**Chd8 (Chromodomain-helicase-DNA-binding protein 8), Mus musculus**

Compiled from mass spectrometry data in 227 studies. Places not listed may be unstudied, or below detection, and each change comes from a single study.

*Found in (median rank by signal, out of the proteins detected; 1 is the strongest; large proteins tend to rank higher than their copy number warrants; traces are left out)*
activated CD4+ T cells — no. 460 of 4600 (2 studies, 440 to 480)
osteoclasts — no. 440 of 3500 (1 study)
MH22a cells — no. 620 of 6300 (1 study)
naive CD4+ T cells — no. 580 of 4200 (2 studies, 550 to 600)
ML-1 cells — no. 800 of 7000 (1 study)
neocortex — no. 700 of 5100 (1 study)
J774A.1 cells (Mus musculus with Mycobacterium smegmatis) — no. 230 of 430 (1 study)
E0771 cells — no. 1000 of 6000 (1 study)
embryo head — no. 1200 of 7400 (1 study)
MIN6 cells — no. 1300 of 8300 (1 study)
blood progenitor cells — no. 1400 of 8300 (1 study)
Th17 cells — no. 1300 of 6000 (1 study)
Th2 cells — no. 1500 of 7200 (2 studies, 1400 to 1600)
RAW264.7 cells (Mus musculus with Streptococcus suis) — no. 1000 of 2800 (1 study)
naive CD8+ T cells — no. 1300 of 4700 (2 studies, 1200 to 1400)
activated B cells — no. 1900 of 7800 (2 studies)
spleen B cells — no. 1700 of 5900 (2 studies, 1600 to 1800)
lymph node T cells — no. 1900 of 7000 (1 study)
MutuDC cells — no. 1800 of 6400 (1 study)
spinal cord macrophages — no. 2100 of 8400 (1 study)
B16-F10 cells — no. 2000 of 7400 (1 study)
anterior presomitic mesoderm — no. 2000 of 7500 (1 study)
B cells — no. 1800 of 6000 (3 studies, 350 to 1900)
posterior presomitic mesoderm — no. 2100 of 7400 (1 study)
somites — no. 2200 of 7500 (1 study)
thymus — no. 2200 of 7900 (2 studies, 2200 to 2300)
embryo — no. 2000 of 5700 (1 study)
T cells — no. 2100 of 6100 (3 studies, 1300 to 2800)
bone marrow inflammatory monocytes — no. 2100 of 6700 (1 study)
γδT17 cells — no. 2100 of 6100 (1 study)
head — no. 2000 of 5800 (1 study)
spermatogonia — no. 2000 of 5900 (2 studies, 1700 to 2400)
spinal cord neural stem cells — no. 2000 of 5400 (1 study)
cortical neurons (Mus musculus with West Nile virus) — no. 1900 of 4800 (1 study)
neural stem cells — no. 2200 of 6200 (2 studies)
C2C12 cells — no. 2400 of 7200 (1 study)
bone marrow pro/pre-B cells — no. 1800 of 4200 (1 study)
embryonic stem cells — no. 2100 of 5300 (20 studies, middle half 1700 to 2500)
kidney glomerulus — no. 2800 of 8800 (1 study)
preCFU-E bone marrow progenitors — no. 2000 of 4400 (1 study)
induced regulatory T cells — no. 1800 of 3800 (1 study)
bone marrow-derived macrophages — no. 2400 of 6300 (5 studies, 1900 to 3900)
retina — no. 2400 of 5800 (3 studies, 1600 to 3600)
CD8+ T cells — no. 2600 of 6800 (10 studies, middle half 1900 to 2700)
cortical GFP-negative cells — no. 2000 of 3900 (2 studies, 1900 to 2200)
natural killer cells — no. 2200 of 4600 (1 study)
CD4+ T cells — no. 2800 of 7100 (6 studies, 950 to 3600)
fibroblasts — no. 2900 of 7900 (1 study)
preMegE bone marrow progenitors — no. 2200 of 4200 (1 study)
cytotoxic T cells — no. 2800 of 6600 (5 studies, 1400 to 3300)
Ba/F3 cells — no. 2500 of 5300 (2 studies, 2100 to 3000)
spermatocytes — no. 2900 of 7000 (1 study)
gastruloids — no. 2500 of 5000 (1 study)
leukemia stem cells — no. 2800 of 6100 (2 studies, 2200 to 3300)
bone marrow — no. 3200 of 7600 (2 studies, 2300 to 4000)
inhibitory forebrain neurons — no. 2200 of 3800 (1 study)
embryonic fibroblasts — no. 3000 of 6800 (14 studies, middle half 2600 to 3900)
AML cells — no. 2800 of 5600 (1 study)
T-cell blasts — no. 2400 of 4100 (1 study)
pre-B cells — no. 2100 of 3100 (1 study)
activated splenocytes — no. 2700 of 5000 (1 study)
cortical neurons — no. 2800 of 5500 (5 studies, 2000 to 3200)
J774A.1 cells — no. 2200 of 3200 (2 studies, 220 to 4100)
glomeruli — no. 3800 of 9700 (1 study)
pluripotent stem cells — no. 3200 of 7000 (1 study)
IMG microglial cells — no. 3400 of 7700 (2 studies, 3300 to 3500)
NIH-3T3 cells — no. 3300 of 6800 (3 studies, 1300 to 4200)
hepatoma cells — no. 3700 of 8600 (1 study)
Paneth cells (Mus musculus with Salmonella enterica) — no. 2700 of 4600 (1 study)
cardiac outflow tract — no. 3200 of 6200 (1 study)
KP-1 cells — no. 2400 of 3600 (1 study)
forebrain — no. 3500 of 7600 (1 study)
Paneth cells — no. 2700 of 4600 (1 study)
Pfa1 cells — no. 2600 of 4100 (1 study)
testis — no. 4100 of 9600 (2 studies, 3000 to 5100)
mast cells — no. 3400 of 6600 (1 study)
microglia — no. 3500 of 7000 (5 studies, 1500 to 3600)
round spermatids — no. 3500 of 7000 (1 study)
spleen — no. 3700 of 7800 (8 studies, middle half 3200 to 4500)
CGR8 cells — no. 3300 of 6000 (1 study)
ovary — no. 3600 of 6900 (2 studies, 3400 to 3800)
LLC cells — no. 3200 of 5500 (1 study)
marginal zone B cells — no. 3000 of 4900 (1 study)
splenic marginal zone B cells — no. 3000 of 4900 (1 study)
neuroblastoma tumor — no. 4000 of 8200 (2 studies, 3500 to 4400)
pancreas — no. 3900 of 7900 (1 study)
embryonic cerebral cortex — no. 3400 of 6200 (2 studies, 3300 to 3600)
intestinal organoids — no. 3000 of 4600 (1 study)
striatum — no. 3700 of 7000 (2 studies, 3300 to 4200)
forebrain excitatory neurons — no. 3100 of 4700 (1 study)
blood myeloid cells — no. 3600 of 6000 (1 study)
midbrain — no. 3300 of 5100 (1 study)
bEnd.3 cells — no. 3500 of 5600 (1 study)
pancreatic islets — no. 4300 of 8500 (2 studies)
lung adenocarcinoma cells — no. 3500 of 5500 (1 study)
skin fibroblasts — no. 3500 of 5400 (1 study)
BMA3.1A7 cells — no. 3600 of 5500 (1 study)
hematopoietic progenitor cells — no. 4000 of 6600 (1 study)
NSC-34 cells — no. 3900 of 6300 (1 study)
liver — no. 4400 of 7600 (6 studies, 2700 to 5100)
cancer-associated fibroblasts — no. 3700 of 5500 (1 study)
diaphragm — no. 3900 of 6100 (1 study)
B16 cells — no. 3800 of 5600 (1 study)
brain — no. 4900 of 9400 (3 studies, 3500 to 5200)
colon — no. 4800 of 8700 (2 studies, 3900 to 5700)
RAW264.7 cells — no. 4100 of 6200 (1 study)
kidney — no. 5300 of 11000 (1 study)
spinal cord stem cell cultures — no. 4700 of 7700 (1 study)
thoracic aorta — no. 4800 of 7900 (1 study)
immortalized bone marrow-derived macrophages — no. 4300 of 6300 (1 study)
podocytes — no. 4600 of 7400 (1 study)
astrocytes — no. 4300 of 6200 (1 study)
N9 microglia — no. 4300 of 6300 (1 study)
primary neurons — no. 5200 of 9200 (1 study)
glomerulus — no. 4400 of 6300 (3 studies, 3600 to 4900)
cerebral cortex — no. 5400 of 8600 (1 study)
thalamus — no. 5500 of 8800 (1 study)
lung — no. 5600 of 9100 (3 studies, 4200 to 6700)
hippocampal neurons — no. 5300 of 8000 (1 study)
subcutaneous adipose tissue — no. 5600 of 8700 (1 study)
visceral adipose tissue — no. 5600 of 8700 (1 study)
Hepa 1-6 cells — no. 5300 of 7800 (1 study)

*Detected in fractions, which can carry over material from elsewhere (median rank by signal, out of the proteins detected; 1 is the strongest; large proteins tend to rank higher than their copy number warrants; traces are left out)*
embryonic stem cells, mitotic chromosomes — no. 230 of 3100 (1 study)
embryonic fibroblasts, chromatin gradient fraction 4 — no. 270 of 1900 (1 study)
embryonic fibroblasts, chromatin gradient fraction 3 — no. 240 of 990 (1 study)
early differentiated embryonic stem cells, chromatin — no. 510 of 4200 (1 study)
embryonic stem cells, nuclear extract — no. 500 of 3200 (2 studies, 280 to 720)
epiblast stem cells, chromatin — no. 560 of 4000 (1 study)
brain, pericentric heterochromatin — no. 580 of 2800 (1 study)
neocortex, 80S ribosomes — no. 530 of 2200 (1 study)
embryonic stem cells, chromatin — no. 710 of 3900 (4 studies, 480 to 1200)
embryonic stem cells, nucleus — no. 1000 of 4200 (3 studies, 650 to 1400)
bone marrow, cytoplasm — no. 2200 of 8000 (1 study)

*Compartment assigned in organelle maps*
nucleus, including nuclear pore complex — cortical neurons
nuclear chromatin — E14TG2a cells
chromatin — E14TG2a cells

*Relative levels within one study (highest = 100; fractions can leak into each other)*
microglia 100, BV-2 cells 14, cultured microglia 8
paw skin 100, dorsal root ganglion 10, dorsal spinal cord 9
fractions of neural stem cells: nucleus 100, whole 44, cytosol 29

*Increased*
Lonp1 siRNA knockdown (48 h) vs non-targeting siRNA — immortalized mouse embryonic fibroblasts — 1.6× (n=3)
24 h of epiblast-like cell induction vs untreated — mouse embryonic stem cells (E14TG2a) differentiated towards epiblast-like cells — 1.7× (n=4)
2iL to serum/LIF for 1 day vs 2iL — mouse E14Tg2a embryonic stem cells — 1.6× (n=3)
2iL to serum/LIF for 3 days vs 2iL — mouse E14Tg2a embryonic stem cells — 1.8× (n=3)
epiblast-like cells (48 h differentiation) vs naive embryonic stem cells, both wild type — epiblast-like cells differentiated for 48 h from mouse J1 embryonic stem cells vs naive mouse J1 embryonic stem cells cultured in 2i/LIF — 1.6× (n=3)
Lrrc58 siRNA B vs scramble siRNA — primary hepatocytes isolated from mouse liver, cultured — 1.7× (n=5)
late 2-cell embryo vs late 1-cell embryo — mouse oocytes and preimplantation embryos — quantified only in late 2-cell (n=3)
IFN-γ and LPS (24 h) vs untreated — mouse RAW264.7 macrophage cell line — 4.5× (n=3, technical repeats)
early pachytene vs zygotene spermatocytes — sorted male germ cells from mouse testis — 4.5× (n=3)

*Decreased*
midostaurin (100 nM, 24 h) vs untreated — subcellular fractions of mouse Ba/F3 cells expressing FLT3-ITD in the juxtamembrane domain — 1.7× (n=3)
Compound 27 Elovl1 inhibitor (7 days) vs vehicle — membrane fraction of bone marrow cells from INR leukemic mice co-cultured with bone marrow endothelial cells — 1.9× (n=3)
Elp3 knockout vs control, both with 50 nM rapamycin — mouse EPP2 pancreatic cancer cells with doxycycline-induced Cas9 — 1.6× (n=5)
6-AN/Cys@ZIF-8 (24 h) vs untreated — mouse Hepa1-6 hepatoma cells — 1.5× (n=4)
4 weeks vs 1 week of age — kidney of C57BL/6J mice — 1.6× (n=10)
late 1-cell embryo vs MII oocyte — mouse oocytes and preimplantation embryos — quantified only in MII oocyte (n=3)
IgE, IL-4 and IL-33 vs untreated — cultured primary mouse mast cells — 1.6× (n=4)
osmotic stress (sucrose 450 mosm/L, 24 h) vs control medium, both mock transfected — mouse embryonic fibroblast (MEF) cells — 2.3× (n=5)
zygotene vs leptotene spermatocytes — sorted male germ cells from mouse testis — 9.1× (n=3)
cold (5 °C) vs thermoneutral (30 °C), 3 weeks — subcutaneous white adipose tissue of male C57BL/6J mice — 1.6× (n=5)

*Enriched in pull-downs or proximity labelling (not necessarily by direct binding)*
wild-type Emu enhancer bait vs Emu enhancer with reversed CORE sequence bait — DNA pull-downs from nuclear extracts of mouse 38B9 pre-B lymphoma cells — 2.3× (n=6)
HA-IKZF1 wild-type pull-down vs control cells pull-down — anti-HA pull-downs from mouse B3 pre-B cells — 23× (n=3)
anti-MYT1L pull-down vs IgG control, in wild-type mice — immunoprecipitates from brain hemispheres of newborn (P0) mice — 27× (n=3)
anti-MYT1L pull-down vs IgG control, in heterozygous Myt1l mutant mice — immunoprecipitates from brain hemispheres of newborn (P0) mice — 50× (n=3)
anti-MYT1L pull-down vs IgG control, in homozygous Myt1l mutant mice — immunoprecipitates from brain hemispheres of newborn (P0) mice — 40× (n=3)
TAF3 reader-BASU pull-down vs nuclear BASU alone — streptavidin pull-downs of nuclear lysates from mouse embryonic stem cells expressing BASU-tagged constructs — 2.6× (n=4)
flow-sorted mitotic chromosomes vs mitotic lysate pellet — mitotic lysate pellet of metaphase-arrested mouse E14Tg2a embryonic stem cells — 5.8× (n=3)
full-length ZFP57-TurboID pull-down vs TurboID alone — streptavidin pull-downs of biotinylated proteins from nuclei of mouse embryonic stem cells — 2.3× (n=4)
biotin-labelled p300 proximity pull-down vs no-biotin control — streptavidin pull-downs from mouse gastruloids expressing a p300 proximity-labelling fusion — 2.4× (n=3)
anti-PER2 immunoprecipitation vs IgG control, wild-type extract — immunoprecipitates from liver nuclear extracts of mice — 4× (n=2)
anti-PER2 immunoprecipitation from wild-type vs Per1/2 knockout extract — immunoprecipitates from liver nuclear extracts of mice — 2× (n=2)
HOXA5 pull-down vs IgG control — chromatin immunoprecipitates from formaldehyde-crosslinked lung of C57BL/6N mice — quantified only in HOXA5 (n=4)
MCM2-TurboID pull-down vs control — streptavidin pull-downs of biotinylated proteins from S-phase synchronized mouse NIH3T3 cells — quantified only in MCM2 (n=2)
POLE3-TurboID pull-down vs control — streptavidin pull-downs of biotinylated proteins from S-phase synchronized mouse NIH3T3 cells — quantified only in POLE3 (n=2)
POLE4-TurboID pull-down vs control — streptavidin pull-downs of biotinylated proteins from S-phase synchronized mouse NIH3T3 cells — quantified only in POLE4 (n=2)

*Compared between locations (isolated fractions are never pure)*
pericentric heterochromatin vs whole nuclei, brain — Mus musculus brain — 19× higher (n=3)
kidney vs brain — Mus musculus — 1.4× lower (n=2)
pericentric heterochromatin vs whole nuclei, liver — Mus musculus liver — 12× higher (n=3)
nucleus vs whole cell input — mouse neural stem cells — 2.2× higher (n=4)
nucleus vs cytosol — mouse neural stem cells — 3.2× higher (n=4)

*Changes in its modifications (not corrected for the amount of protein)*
S1422 phosphorylation (Q09XV5): Ybx1 shRNA knockdown vs non-targeting shRNA — mouse Ba/F3 pro-B cells expressing JAK2 V617F — 1.6× lower (n=4)
S1422 phosphorylation (Q09XV5): day 3 vs day 1 after plating, Erk1 R84H — mouse NIH3T3 cell clones stably expressing human Erk1 — 2.4× higher (n=3)
S1422 phosphorylation (Q09XV5): BVD-523 vs no inhibitor, Erk1 R84S, day 3 — mouse NIH3T3 cell clones stably expressing human Erk1 — 1.8× lower (n=3)
S1426 phosphorylation (Q09XV5): Ybx1 shRNA knockdown vs non-targeting shRNA — mouse Ba/F3 pro-B cells expressing JAK2 V617F — quantified only in shNT control (n=4)
S1997 phosphorylation (Q09XV5): ruxolitinib and EPO vs EPO alone, wild-type JAK2 — mouse Ba/F3 pro-B cells expressing JAK2 — 1.5× higher (n=4)
S1997 phosphorylation (Q09XV5): 1-NM-PP1 vs DMSO pretreatment, both with 4OHT induction — Erk1-knockout, Erk2-null mouse embryonic stem cells expressing analogue-sensitive Erk2 Q103A and inducible cRAF-ErT2 — 1.4× higher (n=3)
S1999 phosphorylation (Q09XV5): ruxolitinib and EPO vs EPO alone, wild-type JAK2 — mouse Ba/F3 pro-B cells expressing JAK2 — 1.7× higher (n=4)
S1999 phosphorylation (Q09XV5): quizartinib (24 h) vs untreated — mouse Ba/F3 cells expressing FLT3-ITD with the insertion in the juxtamembrane domain — 1.8× lower (n=4)
S2040 phosphorylation (Q09XV5): insulin stimulation vs no insulin, both untreated — 3T3-L1 adipocytes differentiated in culture from fibroblasts — quantified only in control insulin (n=4)
S2040 phosphorylation (Q09XV5): insulin (100 nM, 10 min) vs no insulin, in control cells — mouse 3T3-L1 adipocytes differentiated in culture — 6.1× higher (n=6)
S2040 phosphorylation (Q09XV5): EPO vs untreated, wild-type JAK2 — mouse Ba/F3 pro-B cells expressing JAK2 — 3.6× higher (n=4)
S2040 phosphorylation (Q09XV5): ruxolitinib and EPO vs EPO alone, wild-type JAK2 — mouse Ba/F3 pro-B cells expressing JAK2 — quantified only in WT EPO (n=4)
S2040 phosphorylation (Q09XV5): Ybx1 shRNA knockdown vs non-targeting shRNA — mouse Ba/F3 pro-B cells expressing JAK2 V617F — 1.9× lower (n=4)
S2040 phosphorylation (Q09XV5): HBSS starvation (1 h) vs fed DMEM, in ULK1-re-expressing cells — ULK1/ULK2 double knockout mouse embryonic fibroblasts — 3.7× lower (n=5)
S2040 phosphorylation (Q09XV5): 4OHT induction of cRAF-ErT2 (2 h) vs non-induced, both with DMSO — Erk1-knockout, Erk2-null mouse embryonic stem cells expressing analogue-sensitive Erk2 Q103A and inducible cRAF-ErT2 — 2.4× higher (n=3)
S2040 phosphorylation (Q09XV5): 1-NM-PP1 vs DMSO pretreatment, both with 4OHT induction — Erk1-knockout, Erk2-null mouse embryonic stem cells expressing analogue-sensitive Erk2 Q103A and inducible cRAF-ErT2 — 2.1× lower (n=3)
S2040 phosphorylation (UID18385): 0.1 Gy X-rays vs unirradiated, 0.5 h after irradiation — mouse IB10 embryonic stem cells — 2× lower (n=6)
S2040 phosphorylation (Q09XV5): 32 °C vs 37 °C, both in 350 mOsm/l medium — quiescent primary lung fibroblasts from mice, grown to confluence in culture — 1.9× lower (n=2)
S2070 phosphorylation (Q09XV5): ruxolitinib and EPO vs EPO alone, wild-type JAK2 — mouse Ba/F3 pro-B cells expressing JAK2 — 1.5× higher (n=4)
S2070 phosphorylation (Q09XV5): quizartinib (24 h) vs untreated — mouse Ba/F3 cells expressing FLT3-ITD with the insertion in the juxtamembrane domain — 1.8× higher (n=4)
S2070 phosphorylation (Q09XV5): 72 h of epiblast-like cell induction vs untreated — mouse embryonic stem cells (E14TG2a) differentiated towards epiblast-like cells — 1.7× higher (n=4)
S2072 phosphorylation (Q09XV5): ruxolitinib and EPO vs EPO alone, wild-type JAK2 — mouse Ba/F3 pro-B cells expressing JAK2 — 1.5× higher (n=4)
S2202 phosphorylation (Q09XV5): EPO vs untreated, wild-type JAK2 — mouse Ba/F3 pro-B cells expressing JAK2 — 3.8× lower (n=4)
S2213 phosphorylation (Q09XV5): EPO vs untreated, wild-type JAK2 — mouse Ba/F3 pro-B cells expressing JAK2 — 1.9× lower (n=4)
S2213 phosphorylation (Q09XV5): ruxolitinib and EPO vs EPO alone, wild-type JAK2 — mouse Ba/F3 pro-B cells expressing JAK2 — 2.6× higher (n=4)
S2213 phosphorylation (Q09XV5): 72 h of epiblast-like cell induction vs untreated — mouse embryonic stem cells (E14TG2a) differentiated towards epiblast-like cells — 1.8× lower (n=4)
S2213 phosphorylation (Q09XV5): cisplatin (5 µM, 4 h) vs untreated — mouse embryonic stem cells grown in SILAC medium — 1.5× higher (n=6)
S2220 phosphorylation (Q09XV5): 72 h of epiblast-like cell induction vs untreated — mouse embryonic stem cells (E14TG2a) differentiated towards epiblast-like cells — 2.7× higher (n=4)
S2222 phosphorylation (Q09XV5): 72 h of epiblast-like cell induction vs untreated — mouse embryonic stem cells (E14TG2a) differentiated towards epiblast-like cells — 5× higher (n=4)
S2225 phosphorylation (Q09XV5): 72 h of epiblast-like cell induction vs untreated — mouse embryonic stem cells (E14TG2a) differentiated towards epiblast-like cells — 2.7× higher (n=4)
S2520 phosphorylation (Q09XV5): Ybx1 shRNA knockdown vs non-targeting shRNA — mouse Ba/F3 pro-B cells expressing JAK2 V617F — quantified only in shNT control (n=4)
S2520 phosphorylation (Q09XV5): HBSS starvation (1 h) vs fed DMEM, in ULK1-re-expressing cells — ULK1/ULK2 double knockout mouse embryonic fibroblasts — 2.5× higher (n=5)
S552 phosphorylation (Q09XV5): 4OHT induction of cRAF-ErT2 (2 h) vs non-induced, both with DMSO — Erk1-knockout, Erk2-null mouse embryonic stem cells expressing analogue-sensitive Erk2 Q103A and inducible cRAF-ErT2 — 1.8× lower (n=3)
S555 phosphorylation (Q09XV5): JAK2 V617F vs wild-type JAK2, both untreated — mouse Ba/F3 pro-B cells expressing JAK2 — quantified only in V617F untreated (n=4)
S555 phosphorylation (Q09XV5): 4OHT induction of cRAF-ErT2 (2 h) vs non-induced, both with DMSO — Erk1-knockout, Erk2-null mouse embryonic stem cells expressing analogue-sensitive Erk2 Q103A and inducible cRAF-ErT2 — 1.5× lower (n=3)
S564 phosphorylation (Q09XV5): quizartinib (24 h) vs untreated — mouse Ba/F3 cells expressing FLT3-ITD with the insertion in the juxtamembrane domain — 1.6× higher (n=4)
T1984 phosphorylation (Q09XV5): EPO vs untreated, wild-type JAK2 — mouse Ba/F3 pro-B cells expressing JAK2 — quantified only in WT untreated (n=4)
T1984 phosphorylation (Q09XV5): 4OHT induction of cRAF-ErT2 (2 h) vs non-induced, both with DMSO — Erk1-knockout, Erk2-null mouse embryonic stem cells expressing analogue-sensitive Erk2 Q103A and inducible cRAF-ErT2 — 1.4× lower (n=3)
T1992 phosphorylation (UID60951): 0.1 Gy X-rays vs unirradiated, 0.5 h after irradiation — mouse IB10 embryonic stem cells — 1.6× higher (n=6)
T1992 phosphorylation (UID60951): 1 Gy X-rays vs unirradiated, 0.5 h after irradiation — mouse IB10 embryonic stem cells — 1.9× higher (n=6)
T1995 phosphorylation (Q09XV5): 72 h of epiblast-like cell induction vs untreated — mouse embryonic stem cells (E14TG2a) differentiated towards epiblast-like cells — 3.6× higher (n=4)
T1995 phosphorylation (Q09XV5): 1-NM-PP1 vs DMSO pretreatment, both with 4OHT induction — Erk1-knockout, Erk2-null mouse embryonic stem cells expressing analogue-sensitive Erk2 Q103A and inducible cRAF-ErT2 — 1.6× higher (n=3)
T2039 phosphorylation (Q09XV5): 4OHT induction of cRAF-ErT2 (2 h) vs non-induced, both with DMSO — Erk1-knockout, Erk2-null mouse embryonic stem cells expressing analogue-sensitive Erk2 Q103A and inducible cRAF-ErT2 — 2× higher (n=3)
T2039 phosphorylation (Q09XV5): 1-NM-PP1 vs DMSO pretreatment, both with 4OHT induction — Erk1-knockout, Erk2-null mouse embryonic stem cells expressing analogue-sensitive Erk2 Q103A and inducible cRAF-ErT2 — 1.7× lower (n=3)
T2206 phosphorylation (Q09XV5): EPO vs untreated, wild-type JAK2 — mouse Ba/F3 pro-B cells expressing JAK2 — 1.9× lower (n=4)
T2206 phosphorylation (Q09XV5): ruxolitinib and EPO vs EPO alone, wild-type JAK2 — mouse Ba/F3 pro-B cells expressing JAK2 — 3.4× higher (n=4)
T2206 phosphorylation (Q09XV5): 72 h of epiblast-like cell induction vs untreated — mouse embryonic stem cells (E14TG2a) differentiated towards epiblast-like cells — quantified only in 0 min (n=4)